**Protein abundance in dark-grown Arabidopsis thaliana cell suspension cultures (rows 1–267 of 4818)**

Arabidopsis thaliana cells were grown as suspension cultures in darkness, quick-frozen and ground, and their proteins extracted in SDS buffer and digested with trypsin. Protein amounts were estimated by label-free data-dependent acquisition. Without light, cultured plant cells rely on sugar from the medium and do not develop functional chloroplasts.

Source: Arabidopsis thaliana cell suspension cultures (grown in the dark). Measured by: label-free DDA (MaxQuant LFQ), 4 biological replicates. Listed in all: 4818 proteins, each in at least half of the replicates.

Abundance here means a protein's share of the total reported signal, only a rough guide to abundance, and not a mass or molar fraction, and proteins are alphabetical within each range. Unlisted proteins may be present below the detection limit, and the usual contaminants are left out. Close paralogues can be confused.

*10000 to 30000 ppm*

| Gene or accession | Protein |
| --- | --- |
| AT1G07930 | GTP binding Elongation factor Tu family protein |
| FBA8 | Fructose-bisphosphate aldolase 8, cytosolic |
| GAPC1 | Glyceraldehyde-3-phosphate dehydrogenase GAPC1, cytosolic |
| HSP70-1 | Heat shock 70 kDa protein 1 |
| HSP90-2 | Heat shock protein 90-2 |
| LOS1 | Elongation factor 2 |

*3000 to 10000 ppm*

| Gene | Protein |
| --- | --- |
| ACO3 | Aconitate hydratase 3, mitochondrial |
| ACT7 | Actin-7 |
| ADH1 | Alcohol dehydrogenase class-P |
| ANN1 | Annexin D1 |
| APX1 | L-ascorbate peroxidase 1, cytosolic |
| ARP1 | Large ribosomal subunit protein uL3z |
| ASP2 | Aspartate aminotransferase, cytoplasmic isozyme 1 |
| AT1G50010 | tubulin alpha-2 chain |
| At2g20420 | Succinate--CoA ligase [ADP-forming] subunit beta, mitochondrial |
| At5g08690/At5g08670/At5g08680 | ATP synthase subunit beta-2, mitochondrial |
| At5g19440 | NAD(P)-binding Rossmann-fold superfamily protein |
| ATPA | ATP synthase subunit alpha, mitochondrial |
| CDC48A | Cell division control protein 48 homolog A |
| CHC2 | Clathrin heavy chain 2 |
| CPN10 | 10 kDa chaperonin, mitochondrial |
| CPN20 | 20 kDa chaperonin, chloroplastic |
| CPN60 | Chaperonin CPN60, mitochondrial |
| CTIMC | Triosephosphate isomerase, cytosolic |
| ENO2 | Bifunctional enolase 2/transcriptional activator |
| FBA1 | Fructose-bisphosphate aldolase 1, chloroplastic |
| FBA6 | Fructose-bisphosphate aldolase 6, cytosolic |
| GDH2 | Glutamate dehydrogenase 2 |
| HSP70-9 | Heat shock 70 kDa protein 9, mitochondrial |
| MDH2 | Malate dehydrogenase 2, cytoplasmic |
| METK4 | S-adenosylmethionine synthase 4 |
| MS1 | 5-methyltetrahydropteroyltriglutamate--homocysteine methyltransferase 1 |
| NADP-ME2 | NADP-dependent malic enzyme 2 |
| NDK1 | Nucleoside diphosphate kinase 1 |
| PCK1 | Phosphoenolpyruvate carboxykinase (ATP) 1 |
| PGK3 | Phosphoglycerate kinase 3, cytosolic |
| RAN1/RAN3/RAN2 | GTP-binding nuclear protein Ran-1 |
| SAHH1 | Adenosylhomocysteinase 1 |
| TIF4A-2 | Eukaryotic initiation factor 4A-2 |
| TKL-1 | Transketolase-1, chloroplastic |
| TUBB7 | Tubulin beta-7 chain |

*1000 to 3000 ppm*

| Gene name | Protein name |
| --- | --- |
| AAC1 | ADP,ATP carrier protein 1, mitochondrial |
| AAC2 | ADP,ATP carrier protein 2, mitochondrial |
| ACO1 | Aconitate hydratase 1 |
| ACO2 | Aconitate hydratase 2, mitochondrial |
| ADH2 | Alcohol dehydrogenase class-3 |
| ADK2 | Adenosine kinase 2 |
| AHA2 | ATPase 2, plasma membrane-type |
| AKR2B | Ankyrin repeat domain-containing protein 2B |
| AKR4C8 | Aldo-keto reductase family 4 member C8 |
| ASE1 | Amidophosphoribosyltransferase 1, chloroplastic |
| ASP3 | Aspartate aminotransferase 3, chloroplastic |
| At1g07660 | Histone H4 |
| At1g09640 | Probable elongation factor 1-gamma 1 |
| At1g23190 | Probable phosphoglucomutase, cytoplasmic 1 |
| At1g53240 | Malate dehydrogenase 1, mitochondrial |
| At1g62020 | Coatomer subunit alpha-1 |
| At2g28720 | Histone H2B.3 |
| At2g33210 | Chaperonin CPN60-like 1, mitochondrial |
| At3g11710 | Lysine--tRNA ligase, cytoplasmic |
| At3g47520 | Malate dehydrogenase, chloroplastic |
| At3g52300 | ATP synthase subunit d, mitochondrial |
| AT3G52990 | Pyruvate kinase family protein |
| AT3G55410 | 2-oxoglutarate dehydrogenase%2C E1 component |
| At3g58610 | Ketol-acid reductoisomerase, chloroplastic |
| At3g62120 | Proline--tRNA ligase, cytoplasmic |
| At4g27585 | SPFH/Band 7/PHB domain-containing membrane-associated protein family |
| At4g34450 | Coatomer subunit gamma |
| At5g08300 | Succinate--CoA ligase [ADP-forming] subunit alpha-1, mitochondrial |
| AT5G13420.1 | Aldolase-type TIM barrel family protein |
| At5g19510 | Elongation factor 1-beta 2 |
| AT5G37780.1 | calmodulin 1 |
| AT5G62700.1 | tubulin beta chain 3 |
| ATJ3 | Chaperone protein dnaJ 3 |
| BIP2 | Heat shock 70 kDa protein BIP2 |
| CAC2 | Biotin carboxylase, chloroplastic |
| CAND1 | Cullin-associated NEDD8-dissociated protein 1 |
| CBSX3 | CBS domain-containing protein CBSX3, mitochondrial |
| CEL3 | Endoglucanase 9 |
| CICDH | Cytosolic isocitrate dehydrogenase [NADP] |
| CLPC1 | Chaperone protein ClpC1, chloroplastic |
| CNX1 | Calnexin homolog 1 |
| CPN60A1 | Chaperonin 60 subunit alpha 1, chloroplastic |
| CPN60B1 | Chaperonin 60 subunit beta 1, chloroplastic |
| CRT1 | Calreticulin-1 |
| CSY4 | Citrate synthase 4, mitochondrial |
| CYOP | Probable cytosolic oligopeptidase A |
| CYP18-4 | Peptidyl-prolyl cis-trans isomerase CYP18-4 |
| CYP19-1 | Peptidyl-prolyl cis-trans isomerase CYP19-1 |
| CYS1 | Cysteine proteinase inhibitor 1 |
| CYTB5-E | Cytochrome b5 isoform E |
| CYTC-1 | Cytochrome c-1 |
| EBP1 | ERBB-3 BINDING PROTEIN 1 |
| EXLA1 | Expansin-like A1 |
| FBA3 | Fructose-bisphosphate aldolase 3, chloroplastic |
| FDH1 | Formate dehydrogenase, chloroplastic/mitochondrial |
| FIB2 | rRNA 2'-O-methyltransferase fibrillarin 2 |
| FKBP62 | Peptidyl-prolyl cis-trans isomerase FKBP62 |
| GAD1 | Glutamate decarboxylase 1 |
| GDH1 | Glutamate dehydrogenase 1 |
| GDI2 | Guanosine nucleotide diphosphate dissociation inhibitor 2 |
| GLN1-3 | Glutamine synthetase cytosolic isozyme 1-3 |
| GLX1 | Lactoylglutathione lyase GLX1 |
| GRF1 | 14-3-3-like protein GF14 chi |
| GRF3 | 14-3-3-like protein GF14 psi |
| GRF4 | 14-3-3-like protein GF14 phi |
| GRF6 | 14-3-3-like protein G-BOX factor 14 lambda |
| HDT2 | Histone deacetylase HDT2 |
| HOP2 | Hsp70-Hsp90 organizing protein 2 |
| HSP70-10 | Heat shock 70 kDa protein 10, mitochondrial |
| HSP70-14 | Heat shock 70 kDa protein 14 |
| HSP70-3 | Heat shock 70 kDa protein 3 |
| HSP70-6 | Heat shock 70 kDa protein 6, chloroplastic |
| HSP90-5 | Heat shock protein 90-5, chloroplastic |
| HSP90-6 | Heat shock protein 90-6, mitochondrial |
| HSP90-7 | Endoplasmin homolog |
| IIL1 | 3-isopropylmalate dehydratase large subunit, chloroplastic |
| LPD2 | Dihydrolipoyl dehydrogenase 2, mitochondrial |
| LTA2 | Dihydrolipoyllysine-residue acetyltransferase component 4 of pyruvate dehydrogenase complex, chloroplastic |
| LYSA2 | Diaminopimelate decarboxylase 2, chloroplastic |
| MDAR1 | Monodehydroascorbate reductase 1, peroxisomal |
| MDAR5 | Monodehydroascorbate reductase, chloroplastic/mitochondrial |
| MPA1 | Puromycin-sensitive aminopeptidase |
| MPPalpha1 | Probable mitochondrial-processing peptidase subunit alpha-1, mitochondrial |
| MPPbeta | Probable mitochondrial-processing peptidase subunit beta, mitochondrial |
| NIR1 | Ferredoxin--nitrite reductase, chloroplastic |
| NIT2 | Nitrilase 2 |
| NUCL1 | Nucleolin 1 |
| OASA1 | Cysteine synthase 1 |
| P23-1 | Co-chaperone protein p23-1 |
| PDIL1-2 | Protein disulfide isomerase-like 1-2 |
| PDIL2-1 | Protein disulfide-isomerase like 2-1 |
| PGD3 | 6-phosphogluconate dehydrogenase, decarboxylating 3, chloroplastic |
| PGK1 | Phosphoglycerate kinase 1, chloroplastic |
| PGM2 | Probable 2,3-bisphosphoglycerate-independent phosphoglycerate mutase 2 |
| PHB3 | Prohibitin-3, mitochondrial |
| PLDALPHA1 | Phospholipase D alpha 1 |
| POP2 | Gamma-aminobutyrate transaminase POP2, mitochondrial |
| PPC1 | Phosphoenolpyruvate carboxylase 1 |
| RBG2 | Glycine-rich RNA-binding protein 2, mitochondrial |
| RBG7 | Glycine-rich RNA-binding protein 7 |
| RGP2 | UDP-arabinopyranose mutase 2 |
| RH53 | DEAD-box ATP-dependent RNA helicase 53, mitochondrial |
| RPL11B/RPL11A | Large ribosomal subunit protein uL5y/uL5x/uL5w |
| RPL12B | Large ribosomal subunit protein uL11y |
| RPL13B | Large ribosomal subunit protein eL13z |
| RPL15A/RPL15B | Large ribosomal subunit protein eL15z |
| RPL18C | Large ribosomal subunit protein eL18x |
| RPL19A | Large ribosomal subunit protein eL19x |
| RPL23AB/RPL23AA | Large ribosomal subunit protein uL23y |
| RPL26A | Large ribosomal subunit protein uL24z |
| RPL27AC | Large ribosomal subunit protein uL15x |
| RPL28A | Large ribosomal subunit protein eL28z |
| RPL4A | Large ribosomal subunit protein uL4z |
| RPL4D | Large ribosomal subunit protein uL4y |
| RPL5A | Large ribosomal subunit protein uL18z |
| RPL6B/RPL6C | Large ribosomal subunit protein eL6y |
| RPL7AB | Large ribosomal subunit protein eL8y |
| RPL7B | Large ribosomal subunit protein uL30y |
| RPL8A | Large ribosomal subunit protein uL2z |
| RPL9B | Large ribosomal subunit protein uL6z/uL6y |
| RPN1A | 26S proteasome non-ATPase regulatory subunit 2 homolog A |
| RPP0B/RPP0A | Large ribosomal subunit protein uL10y |
| RPS11A | Small ribosomal subunit protein uS17z |
| RPS14B | Small ribosomal subunit protein uS11y |
| RPS27AC/RPS27AB/RPS27AA | Ubiquitin-ribosomal protein eS31x fusion protein |
| RPS2C | Small ribosomal subunit protein uS5x |
| RPS3A | Small ribosomal subunit protein uS3z |
| RPS3AA | Small ribosomal subunit protein eS1z |
| RPS4B/RPS4A | Small ribosomal subunit protein eS4y |
| RPS5A/RPS5B | Small ribosomal subunit protein uS7z |
| RPS6B | Small ribosomal subunit protein eS6y |
| RPS8A | Small ribosomal subunit protein eS8z |
| RPS9B | Small ribosomal subunit protein uS4z |
| RPSaA | Small ribosomal subunit protein uS2z |
| SAM2 | S-adenosylmethionine synthase 2 |
| SHM4 | Serine hydroxymethyltransferase 4 |
| SUS1 | Sucrose synthase 1 |
| TCTP1 | Translationally-controlled tumor protein 1 |
| THFS | Formate--tetrahydrofolate ligase |
| TIF3I1 | Eukaryotic translation initiation factor 3 subunit I |
| TIL | Temperature-induced lipocalin-1 |
| TIM | Triosephosphate isomerase, chloroplastic |
| TKL-2 | Transketolase-2, chloroplastic |
| TSN1 | Ribonuclease TUDOR 1 |
| TUFA | Elongation factor Tu, mitochondrial |
| UBP6 | Ubiquitin carboxyl-terminal hydrolase 6 |
| UGP1 | UTP--glucose-1-phosphate uridylyltransferase 1 |
| VDAC1 | Mitochondrial outer membrane protein porin 1 |
| VDAC3 | Mitochondrial outer membrane protein porin 3 |
| VHA-A | V-type proton ATPase catalytic subunit A |
| VHA-B1/VHA-B3 | V-type proton ATPase subunit B1 |

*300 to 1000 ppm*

| Symbol | Protein name |
| --- | --- |
| AAE3 | Oxalate--CoA ligase |
| ACBP6 | Acyl-CoA-binding domain-containing protein 6 |
| ADK1 | Adenylate kinase 4 |
| AER | NADPH-dependent oxidoreductase 2-alkenal reductase |
| AHB1 | Anaerobic nitrite reductase AHB1 |
| ALAAT1 | Alanine aminotransferase 1, mitochondrial |
| AOX1A | Ubiquinol oxidase 1a, mitochondrial |
| APXS | L-ascorbate peroxidase S, chloroplastic/mitochondrial |
| ASP5 | Aspartate aminotransferase, chloroplastic |
| At1g51060/RAT5/At4g27230 | Probable histone H2A.1 |
| At1g56110 | NOP56-like pre RNA processing ribonucleoprotein |
| At1g57720 | Probable elongation factor 1-gamma 2 |
| AT2G21250 | NAD(P)-linked oxidoreductase superfamily protein |
| At2g21870 | Probable ATP synthase 24 kDa subunit, mitochondrial |
| At2g27730 | Uncharacterized protein At2g27730, mitochondrial |
| At2g41380 | S-adenosyl-L-methionine-dependent methyltransferases superfamily protein |
| At3g13860 | Chaperonin CPN60-like 2, mitochondrial |
| At3g15980 | Coatomer subunit beta'-3 |
| At3g62530 | ARM repeat superfamily protein |
| At4g10320 | Isoleucine--tRNA ligase, cytoplasmic |
| At5g12110 | Elongation factor 1-beta 1 |
| At5g13030 | selenoprotein O |
| At5g26710 | Glutamate--tRNA ligase, cytoplasmic |
| At5g48480 | Uncharacterized protein At5g48480 |
| AVP1 | Pyrophosphate-energized vacuolar membrane proton pump 1 |
| CBR2 | NADH-cytochrome b5 reductase-like protein |
| CCT2 | T-complex protein 1 subunit beta |
| CCT3 | T-complex protein 1 subunit gamma |
| CLPB3 | Chaperone protein ClpB3, chloroplastic |
| DTC | Mitochondrial dicarboxylate/tricarboxylate transporter DTC |
| ELF5A-2 | Eukaryotic translation initiation factor 5A-2 |
| FMT | Clustered mitochondria protein |
| GRF10 | 14-3-3-like protein GF14 epsilon |
| GSTU19 | Glutathione S-transferase U19 |
| IAR4 | Pyruvate dehydrogenase E1 component subunit alpha-2, mitochondrial |
| IMPA2 | Importin subunit alpha-2 |
| KAS1 | 3-oxoacyl-[acyl-carrier-protein] synthase I, chloroplastic |
| LPD1 | Dihydrolipoyl dehydrogenase 1, mitochondrial |
| MDH1 | Malate dehydrogenase 1, cytoplasmic |
| MOD1 | Enoyl-[acyl-carrier-protein] reductase [NADH], chloroplastic |
| MPT3 | Mitochondrial phosphate carrier protein 3, mitochondrial |
| NLP3 | Omega-amidase, chloroplastic |
| OASB | Cysteine synthase, chloroplastic/chromoplastic |
| PDH2 | Pyruvate dehydrogenase E1 component subunit beta-1, mitochondrial |
| PED1 | 3-ketoacyl-CoA thiolase 2, peroxisomal |
| PGDH1 | D-3-phosphoglycerate dehydrogenase 1, chloroplastic |
| PGIC | Glucose-6-phosphate isomerase, cytosolic |
| PGIP1 | Polygalacturonase inhibitor 1 |
| PGM1 | 2,3-bisphosphoglycerate-independent phosphoglycerate mutase 1 |
| PKP2 | Plastidial pyruvate kinase 2 |
| PSAT1 | Phosphoserine aminotransferase 1, chloroplastic |
| PURA | Adenylosuccinate synthetase, chloroplastic |
| RACK1B | Small ribosomal subunit protein RACK1y |
| rbcL | Ribulose bisphosphate carboxylase large chain |
| RCA | Ribulose bisphosphate carboxylase/oxygenase activase, chloroplastic |
| RPL10AA | Large ribosomal subunit protein uL1z |
| RPL10C | Large ribosomal subunit protein uL16x |
| RPL18AB | Large ribosomal subunit protein eL20y |
| RPL23A | Large ribosomal subunit protein uL14x/uL14z/uL14y |
| RPL32A | Large ribosomal subunit protein eL32z |
| RPP2A | Large ribosomal subunit protein P2z |
| RPS17D/RPS17B/RPS17A/… | Small ribosomal subunit protein eS17w |
| RPS18A | Small ribosomal subunit protein uS13z/uS13y/uS13x |
| RPS20B | Small ribosomal subunit protein uS10y |
| RPT5A | 26S proteasome regulatory subunit 6A homolog A |
| SAR1A | Small COPII coat GTPase SAR1A |
| SDH1-1 | Succinate dehydrogenase [ubiquinone] flavoprotein subunit 1, mitochondrial |
| SEC31B | Protein transport protein SEC31 homolog B |
| SYNC1 | Asparagine--tRNA ligase, cytoplasmic 1 |
| THRRS | Threonine--tRNA ligase, mitochondrial 1 |
| TRX3 | Thioredoxin H3 |
| TUBB4 | Tubulin beta-4 chain |
| UGD3 | UDP-glucose 6-dehydrogenase 3 |
| UGP2 | UTP--glucose-1-phosphate uridylyltransferase 2 |
| YchF1 | Obg-like ATPase 1 |

The most abundant proteins are cytosolic glycolytic enzymes (GAPC1, cytosolic fructose-bisphosphate aldolases, triosephosphate isomerase, phosphoglycerate kinase, enolase), translation elongation factors and HSP70/HSP90 chaperones, as expected for actively growing heterotrophic cells. Mitochondrial ATP synthase subunits, aconitase and chaperonins also rank high, and alcohol dehydrogenase is prominent.